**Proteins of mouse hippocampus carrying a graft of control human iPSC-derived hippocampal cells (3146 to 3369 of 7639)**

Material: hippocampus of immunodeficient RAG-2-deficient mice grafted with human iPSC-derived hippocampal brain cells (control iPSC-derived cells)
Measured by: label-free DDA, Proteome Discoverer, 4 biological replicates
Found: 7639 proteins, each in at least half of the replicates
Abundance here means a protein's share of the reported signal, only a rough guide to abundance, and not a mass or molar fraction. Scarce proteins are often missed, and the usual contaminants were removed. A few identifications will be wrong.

| rank | gene name | name | matched species | share (ppm) |
| --- | --- | --- | --- | --- |
| 3146 | EFNB1 | Ephrin-B1 | Homo sapiens | 17 |
| 3147 | SYAP1 | Synapse-associated protein 1 | Homo sapiens | 17 |
| 3148 | Tceal3 | Transcription elongation factor A protein-like 3 | Mus musculus | 17 |
| 3149 | NRBP1 | Nuclear receptor-binding protein | Homo sapiens | 17 |
| 3150 | Smap | Small acidic protein | Mus musculus | 17 |
| 3151 | ARMC10 | Armadillo repeat-containing protein 10 | Homo sapiens | 17 |
| 3152 | Bphl | Serine hydrolase BPHL | Mus musculus | 17 |
| 3153 | RBMXL1 | RNA binding motif protein, X-linked-like-1 | Homo sapiens | 17 |
| 3154 | RPS6KA2 | Ribosomal protein S6 kinase alpha-2 | Homo sapiens | 17 |
| 3155 | SRRM2 | Serine/arginine repetitive matrix protein 2 | Homo sapiens | 17 |
| 3156 | PNPT1 | Polyribonucleotide nucleotidyltransferase 1, mitochondrial | Homo sapiens | 17 |
| 3157 | APBB1 | Amyloid beta precursor protein binding family B member 1 | Homo sapiens | 17 |
| 3158 | IDE | Insulin-degrading enzyme | Homo sapiens | 17 |
| 3159 | HSPA13 | Heat shock 70 kDa protein 13 | Homo sapiens | 17 |
| 3160 | GLRX | Glutaredoxin-1 | Homo sapiens | 17 |
| 3161 | Ctbp2 | C-terminal-binding protein 2 | Mus musculus | 17 |
| 3162 | ISYNA1 | Inositol-3-phosphate synthase 1 | Homo sapiens | 17 |
| 3163 | Blvra | Biliverdin reductase A | Mus musculus | 17 |
| 3164 | Sec61a1 | Protein transport protein Sec61 subunit alpha isoform 1 | Mus musculus | 17 |
| 3165 | C2CD5 | C2 domain-containing protein 5 | Homo sapiens | 17 |
| 3166 | Arpc1b | Actin-related protein 2/3 complex subunit 1B | Mus musculus | 17 |
| 3167 | HERC4 | Probable E3 ubiquitin-protein ligase HERC4 | Homo sapiens | 17 |
| 3168 | SNRPA1 | U2 small nuclear ribonucleoprotein A' | Homo sapiens | 17 |
| 3169 | Idh3g | Isocitrate dehydrogenase [NAD] subunit gamma 1, mitochondrial | Mus musculus | 17 |
| 3170 | FNBP1L | Formin-binding protein 1-like | Homo sapiens | 17 |
| 3171 | Rpl37 | Large ribosomal subunit protein eL37 | Mus musculus | 17 |
| 3172 | Snx4 | Sorting nexin-4 | Mus musculus | 17 |
| 3173 | TMX4 | Thioredoxin-related transmembrane protein 4 | Homo sapiens | 17 |
| 3174 | Atl2 | Atlastin-2 | Mus musculus | 17 |
| 3175 | SARS2 | Serine--tRNA ligase, mitochondrial | Homo sapiens | 17 |
| 3176 | ENDOD1 | Endonuclease domain-containing 1 protein | Homo sapiens | 17 |
| 3177 | FAM177A1 | Protein FAM177A1 | Homo sapiens | 17 |
| 3178 | Pafah1b2 | Platelet-activating factor acetylhydrolase IB subunit alpha2 | Mus musculus | 17 |
| 3179 | Skt | Sickle tail protein | Mus musculus | 17 |
| 3180 | KYAT3 | Kynurenine--oxoglutarate transaminase 3 | Homo sapiens | 17 |
| 3181 | SYT17 | Synaptotagmin-17 | Homo sapiens | 17 |
| 3182 | FTO | Alpha-ketoglutarate-dependent dioxygenase FTO | Homo sapiens | 17 |
| 3183 | SSR1 | Translocon-associated protein subunit alpha | Homo sapiens | 16 |
| 3184 | PDCD10 | Programmed cell death protein 10 | Homo sapiens | 16 |
| 3185 | NEFH | Neurofilament heavy polypeptide | Homo sapiens | 16 |
| 3186 | Cyb5r1 | NADH-cytochrome b5 reductase 1 | Mus musculus | 16 |
| 3187 | Atp5mk | ATP synthase F(0) complex subunit k, mitochondrial | Mus musculus | 16 |
| 3188 | SRPRA | Signal recognition particle receptor subunit alpha | Homo sapiens | 16 |
| 3189 | Tprg1l | Tumor protein p63-regulated gene 1-like protein | Mus musculus | 16 |
| 3190 | FAM98A | Protein FAM98A | Homo sapiens | 16 |
| 3191 | Pdia6 | Protein disulfide-isomerase A6 | Mus musculus | 16 |
| 3192 | IGF2R | Cation-independent mannose-6-phosphate receptor | Homo sapiens | 16 |
| 3193 | Ccdc47 | PAT complex subunit CCDC47 | Mus musculus | 16 |
| 3194 | Adcy9 | Adenylate cyclase type 9 | Mus musculus | 16 |
| 3195 | TTYH3 | Protein tweety homolog 3 | Homo sapiens | 16 |
| 3196 | DEK | Protein DEK | Homo sapiens | 16 |
| 3197 | ENAH | Protein enabled homolog | Homo sapiens | 16 |
| 3198 | SDCBP | Syntenin-1 | Homo sapiens | 16 |
| 3199 | TRA2A | Transformer-2 protein homolog alpha | Homo sapiens | 16 |
| 3200 | EGFR | Epidermal growth factor receptor | Homo sapiens | 16 |
| 3201 | GAB2 | GRB2-associated-binding protein 2 | Homo sapiens | 16 |
| 3202 | Sfxn1 | Sideroflexin-1 | Mus musculus | 16 |
| 3203 | Ppm1e | Protein phosphatase 1E | Mus musculus | 16 |
| 3204 | BCL2L13 | Bcl-2-like protein 13 | Homo sapiens | 16 |
| 3205 | ARHGDIB | Rho GDP-dissociation inhibitor 2 | Homo sapiens | 16 |
| 3206 | EXOG | Nuclease EXOG, mitochondrial | Homo sapiens | 16 |
| 3207 | Dkk3 | Dickkopf-related protein 3 | Mus musculus | 16 |
| 3208 | RPA2 | Replication protein A 32 kDa subunit | Homo sapiens | 16 |
| 3209 | WDR77 | Methylosome protein WDR77 | Homo sapiens | 16 |
| 3210 | Tpm2 | Tropomyosin beta chain | Mus musculus | 16 |
| 3211 | TBCK | TBC domain-containing protein kinase-like protein | Homo sapiens | 16 |
| 3212 | ARHGAP5 | Rho GTPase-activating protein 5 | Homo sapiens | 16 |
| 3213 | SEZ6L | Seizure 6-like protein | Homo sapiens | 16 |
| 3214 | Arhgap39 | Rho GTPase-activating protein 39 | Mus musculus | 16 |
| 3215 | Myh14 | Myosin-14 | Mus musculus | 16 |
| 3216 | PIP5K1C | Phosphatidylinositol 4-phosphate 5-kinase type-1 gamma | Homo sapiens | 16 |
| 3217 | C11orf68 | UPF0696 protein C11orf68 | Homo sapiens | 16 |
| 3218 | HTATSF1 | 17S U2 SnRNP complex component HTATSF1 | Homo sapiens | 16 |
| 3219 | Matn4 | Matrilin-4 | Mus musculus | 16 |
| 3220 | THOC3 | THO complex subunit 3 | Homo sapiens | 16 |
| 3221 | SMARCA5 | SWI/SNF-related matrix-associated actin-dependent regulator of chromatin subfamily A member 5 | Homo sapiens | 16 |
| 3222 | CAT | Catalase | Homo sapiens | 16 |
| 3223 | SUOX | Sulfite oxidase, mitochondrial | Homo sapiens | 16 |
| 3224 | PLCD1 | 1-phosphatidylinositol 4,5-bisphosphate phosphodiesterase delta-1 | Homo sapiens | 16 |
| 3225 | WIPI2 | WD repeat domain phosphoinositide-interacting protein 2 | Homo sapiens | 16 |
| 3226 | DNAJC13 | DnaJ homolog subfamily C member 13 | Homo sapiens | 16 |
| 3227 | PODXL2 | Podocalyxin-like protein 2 | Homo sapiens | 16 |
| 3228 | Acsf3 | Malonate--CoA ligase ACSF3, mitochondrial | Mus musculus | 16 |
| 3229 | CHCHD4 | Mitochondrial intermembrane space import and assembly protein 40 | Homo sapiens | 16 |
| 3230 | U2af1 | Splicing factor U2AF 35 kDa subunit | Mus musculus | 16 |
| 3231 | Rsu1 | Ras suppressor protein 1 | Mus musculus | 16 |
| 3232 | BPHL | Serine hydrolase BPHL | Homo sapiens | 16 |
| 3233 | MLYCD | Malonyl-CoA decarboxylase, mitochondrial | Homo sapiens | 16 |
| 3234 | MICOS10 | MICOS complex subunit MIC10 | Homo sapiens | 16 |
| 3235 | Atp1b3 | Sodium/potassium-transporting ATPase subunit beta-3 | Mus musculus | 16 |
| 3236 | SMOC1 | SPARC-related modular calcium-binding protein 1 | Homo sapiens | 16 |
| 3237 | Col4a2 | Collagen alpha-2(IV) chain | Mus musculus | 16 |
| 3238 | MADD | MAP kinase-activating death domain protein | Homo sapiens | 16 |
| 3239 | RPS27A | Ubiquitin-ribosomal protein eS31 fusion protein | Homo sapiens | 16 |
| 3240 | CRTC1 | CREB-regulated transcription coactivator 1 | Homo sapiens | 16 |
| 3241 | ELAVL2 | ELAV-like protein 2 | Homo sapiens | 16 |
| 3242 | STK32C | Serine/threonine-protein kinase 32C | Homo sapiens | 16 |
| 3243 | PRPS2 | Ribose-phosphate pyrophosphokinase 2 | Homo sapiens | 16 |
| 3244 | Rpn1 | Dolichyl-diphosphooligosaccharide--protein glycosyltransferase subunit 1 | Mus musculus | 16 |
| 3245 | AGPAT4 | 1-acyl-sn-glycerol-3-phosphate acyltransferase delta | Homo sapiens | 16 |
| 3246 | COPG2 | Coatomer subunit gamma-2 | Homo sapiens | 16 |
| 3247 | PNN | Pinin | Homo sapiens | 16 |
| 3248 | GLB1 | Beta-galactosidase | Homo sapiens | 16 |
| 3249 | Prkcsh | Glucosidase 2 subunit beta | Mus musculus | 16 |
| 3250 | TMEM132A | Transmembrane protein 132A | Homo sapiens | 16 |
| 3251 | PRUNE1 | Exopolyphosphatase PRUNE1 | Homo sapiens | 16 |
| 3252 | SLC7A8 | Large neutral amino acids transporter small subunit 2 | Homo sapiens | 16 |
| 3253 | COPS8 | COP9 signalosome complex subunit 8 | Homo sapiens | 16 |
| 3254 | DNPH1 | 5-hydroxymethyl-dUMP N-hydrolase | Homo sapiens | 16 |
| 3255 | CPT1A | Carnitine O-palmitoyltransferase 1, liver isoform | Homo sapiens | 16 |
| 3256 | Sh3bgrl2 | SH3 domain-binding glutamic acid-rich-like protein 2 | Mus musculus | 16 |
| 3257 | ARIH1 | E3 ubiquitin-protein ligase ARIH1 | Homo sapiens | 16 |
| 3258 | MBOAT7 | Membrane-bound acylglycerophosphatidylinositol O-acyltransferase MBOAT7 | Homo sapiens | 16 |
| 3259 | Lxn | Latexin | Mus musculus | 16 |
| 3260 | Blmh | Bleomycin hydrolase | Mus musculus | 16 |
| 3261 | TP53I3 | Quinone oxidoreductase PIG3 | Homo sapiens | 16 |
| 3262 | PSME2 | Proteasome activator complex subunit 2 | Homo sapiens | 16 |
| 3263 | BCKDHA | 2-oxoisovalerate dehydrogenase subunit alpha, mitochondrial | Homo sapiens | 16 |
| 3264 | ADGRG1 | Adhesion G-protein coupled receptor G1 | Homo sapiens | 16 |
| 3265 | Adh5 | Alcohol dehydrogenase class-3 | Mus musculus | 16 |
| 3266 | M6pr | Cation-dependent mannose-6-phosphate receptor | Mus musculus | 16 |
| 3267 | Serpinb6 | Serpin B6 | Mus musculus | 16 |
| 3268 | EEF1E1 | Eukaryotic translation elongation factor 1 epsilon-1 | Homo sapiens | 16 |
| 3269 | EMC8 | ER membrane protein complex subunit 8 | Homo sapiens | 16 |
| 3270 | MTMR9 | Myotubularin-related protein 9 | Homo sapiens | 16 |
| 3271 | Crip2 | Cysteine-rich protein 2 | Mus musculus | 16 |
| 3272 | HDAC4 | Histone deacetylase 4 | Homo sapiens | 16 |
| 3273 | Fga | Fibrinogen alpha chain | Mus musculus | 16 |
| 3274 | Clptm1 | Putative lipid scramblase CLPTM1 | Mus musculus | 16 |
| 3275 | ATRX | Transcriptional regulator ATRX | Homo sapiens | 16 |
| 3276 | EIF3K | Eukaryotic translation initiation factor 3 subunit K | Homo sapiens | 16 |
| 3277 | DCXR | L-xylulose reductase | Homo sapiens | 15 |
| 3278 | MAGED2 | Melanoma-associated antigen D2 | Homo sapiens | 15 |
| 3279 | EMC2 | ER membrane protein complex subunit 2 | Homo sapiens | 15 |
| 3280 | Naxd | ATP-dependent (S)-NAD(P)H-hydrate dehydratase | Mus musculus | 15 |
| 3281 | NTRK2 | BDNF/NT-3 growth factors receptor | Homo sapiens | 15 |
| 3282 | GRM7 | Metabotropic glutamate receptor 7 | Homo sapiens | 15 |
| 3283 | WIPF2 | WAS/WASL-interacting protein family member 2 | Homo sapiens | 15 |
| 3284 | ARHGEF11 | Rho guanine nucleotide exchange factor 11 | Homo sapiens | 15 |
| 3285 | ANXA1 | Annexin A1 | Homo sapiens | 15 |
| 3286 | Tmed10 | Transmembrane emp24 domain-containing protein 10 | Mus musculus | 15 |
| 3287 | ERMP1 | Endoplasmic reticulum metallopeptidase 1 | Homo sapiens | 15 |
| 3288 | SLC16A2 | Monocarboxylate transporter 8 | Homo sapiens | 15 |
| 3289 | Cacna2d3 | Voltage-dependent calcium channel subunit alpha-2/delta-3 | Mus musculus | 15 |
| 3290 | TRIM25 | E3 ubiquitin/ISG15 ligase TRIM25 | Homo sapiens | 15 |
| 3291 | TRIM9 | E3 ubiquitin-protein ligase TRIM9 | Homo sapiens | 15 |
| 3292 | EFNB2 | Ephrin-B2 | Homo sapiens | 15 |
| 3293 | Ppp1r7 | Protein phosphatase 1 regulatory subunit 7 | Mus musculus | 15 |
| 3294 | RBM26 | RNA-binding protein 26 | Homo sapiens | 15 |
| 3295 | MESD | LRP chaperone MESD | Homo sapiens | 15 |
| 3296 | MRAS | Ras-related protein M-Ras | Homo sapiens | 15 |
| 3297 | PTPRE | Receptor-type tyrosine-protein phosphatase epsilon | Homo sapiens | 15 |
| 3298 | RAB2B | Ras-related protein Rab-2B | Homo sapiens | 15 |
| 3299 | ARMCX2 | Armadillo repeat-containing X-linked protein 2 | Homo sapiens | 15 |
| 3300 | RCC1 | Regulator of chromosome condensation | Homo sapiens | 15 |
| 3301 | THNSL1 | Threonine synthase-like 1 | Homo sapiens | 15 |
| 3302 | RBBP9 | Serine hydrolase RBBP9 | Homo sapiens | 15 |
| 3303 | Hsd17b10 | 3-hydroxyacyl-CoA dehydrogenase type-2 | Mus musculus | 15 |
| 3304 | Ezr | Ezrin | Mus musculus | 15 |
| 3305 | TBCE | Tubulin-specific chaperone E | Homo sapiens | 15 |
| 3306 | IGLON5 | IgLON family member 5 | Homo sapiens | 15 |
| 3307 | SPARCL1 | SPARC-like protein 1 | Homo sapiens | 15 |
| 3308 | Dpysl5 | Dihydropyrimidinase-related protein 5 | Mus musculus | 15 |
| 3309 | SEPHS1 | Selenide, water dikinase 1 | Homo sapiens | 15 |
| 3310 | VPS35 | Vacuolar protein sorting-associated protein 35 | Homo sapiens | 15 |
| 3311 | Gnaz | Guanine nucleotide-binding protein G(z) subunit alpha | Mus musculus | 15 |
| 3312 | Cttnbp2 | Cortactin-binding protein 2 | Mus musculus | 15 |
| 3313 | Svop | Synaptic vesicle 2-related protein | Mus musculus | 15 |
| 3314 | Agrn | Agrin | Mus musculus | 15 |
| 3315 | TIGAR | Fructose-2,6-bisphosphatase TIGAR | Homo sapiens | 15 |
| 3316 | Hspb1 | Heat shock protein beta-1 | Mus musculus | 15 |
| 3317 | Hsd17b11 | Estradiol 17-beta-dehydrogenase 11 | Mus musculus | 15 |
| 3318 | MYEF2 | Myelin expression factor 2 | Homo sapiens | 15 |
| 3319 | YES1 | Tyrosine-protein kinase Yes | Homo sapiens | 15 |
| 3320 | Tusc3 | Dolichyl-diphosphooligosaccharide--protein glycosyltransferase subunit TUSC3 | Mus musculus | 15 |
| 3321 | Vps25 | Vacuolar protein-sorting-associated protein 25 | Mus musculus | 15 |
| 3322 | LYRM7 | Complex III assembly factor LYRM7 | Homo sapiens | 15 |
| 3323 | USP10 | Ubiquitin carboxyl-terminal hydrolase 10 | Homo sapiens | 15 |
| 3324 | CAPN2 | Calpain-2 catalytic subunit | Homo sapiens | 15 |
| 3325 | PTK2B | Protein-tyrosine kinase 2-beta | Homo sapiens | 15 |
| 3326 | Hsd17b4 | Peroxisomal multifunctional enzyme type 2 | Mus musculus | 15 |
| 3327 | NIF3L1 | NIF3-like protein 1 | Homo sapiens | 15 |
| 3328 | G3bp1 | Ras GTPase-activating protein-binding protein 1 | Mus musculus | 15 |
| 3329 | CHMP6 | Charged multivesicular body protein 6 | Homo sapiens | 15 |
| 3330 | RCC2 | Protein RCC2 | Homo sapiens | 15 |
| 3331 | Sipa1l1 | Signal-induced proliferation-associated 1-like protein 1 | Mus musculus | 15 |
| 3332 | Nceh1 | Neutral cholesterol ester hydrolase 1 | Mus musculus | 15 |
| 3333 | Nbea | Neurobeachin | Mus musculus | 15 |
| 3334 | Sdhc | Succinate dehydrogenase cytochrome b560 subunit, mitochondrial | Mus musculus | 15 |
| 3335 | Hapln4 | Hyaluronan and proteoglycan link protein 4 | Mus musculus | 15 |
| 3336 | MARK4 | MAP/microtubule affinity-regulating kinase 4 | Homo sapiens | 15 |
| 3337 | PCCA | Propionyl-CoA carboxylase alpha chain, mitochondrial | Homo sapiens | 15 |
| 3338 | YTHDF2 | YTH domain-containing family protein 2 | Homo sapiens | 15 |
| 3339 | ARHGAP32 | Rho GTPase-activating protein 32 | Homo sapiens | 15 |
| 3340 | EDC4 | Enhancer of mRNA-decapping protein 4 | Homo sapiens | 15 |
| 3341 | Phf5a | PHD finger-like domain-containing protein 5A | Mus musculus | 15 |
| 3342 | Endod1 | Endonuclease domain-containing 1 protein | Mus musculus | 15 |
| 3343 | WDR41 | WD repeat-containing protein 41 | Homo sapiens | 15 |
| 3344 | SEC24B | Protein transport protein Sec24B | Homo sapiens | 15 |
| 3345 | PHKB | Phosphorylase b kinase regulatory subunit beta | Homo sapiens | 15 |
| 3346 | Rnh1 | Ribonuclease inhibitor | Mus musculus | 15 |
| 3347 | RABGEF1 | Rab5 GDP/GTP exchange factor | Homo sapiens | 15 |
| 3348 | Tspan2 | Tetraspanin-2 | Mus musculus | 15 |
| 3349 | VKORC1L1 | Vitamin K epoxide reductase complex subunit 1-like protein 1 | Homo sapiens | 15 |
| 3350 | HERC1 | Probable E3 ubiquitin-protein ligase HERC1 | Homo sapiens | 15 |
| 3351 | PDE1B | Dual specificity calcium/calmodulin-dependent 3',5'-cyclic nucleotide phosphodiesterase 1B | Homo sapiens | 15 |
| 3352 | Ube2d2 | Ubiquitin-conjugating enzyme E2 D2 | Mus musculus | 15 |
| 3353 | Babam2 | BRISC and BRCA1-A complex member 2 | Mus musculus | 15 |
| 3354 | ARMCX1 | Armadillo repeat-containing X-linked protein 1 | Homo sapiens | 15 |
| 3355 | RFK | Riboflavin kinase | Homo sapiens | 15 |
| 3356 | Ndrg1 | Protein NDRG1 | Mus musculus | 15 |
| 3357 | Ptprn | Receptor-type tyrosine-protein phosphatase-like N | Mus musculus | 15 |
| 3358 | GK | Glycerol kinase | Homo sapiens | 15 |
| 3359 | HM13 | Signal peptide peptidase | Homo sapiens | 15 |
| 3360 | SH3KBP1 | SH3 domain-containing kinase-binding protein 1 | Homo sapiens | 15 |
| 3361 | RPTOR | Regulatory-associated protein of mTOR | Homo sapiens | 15 |
| 3362 | HDHD5 | Haloacid dehalogenase-like hydrolase domain-containing 5 | Homo sapiens | 15 |
| 3363 | MICU1 | Calcium uptake protein 1, mitochondrial | Homo sapiens | 15 |
| 3364 | ACP2 | Lysosomal acid phosphatase | Homo sapiens | 14 |
| 3365 | Gng5 | Guanine nucleotide-binding protein G(I)/G(S)/G(O) subunit gamma-5 | Mus musculus | 14 |
| 3366 | YARS2 | Tyrosine--tRNA ligase, mitochondrial | Homo sapiens | 14 |
| 3367 | IQSEC1 | IQ motif and SEC7 domain-containing protein 1 | Homo sapiens | 14 |
| 3368 | BRSK2 | Serine/threonine-protein kinase BRSK2 | Homo sapiens | 14 |
| 3369 | Reep1 | Receptor expression-enhancing protein 1 | Mus musculus | 14 |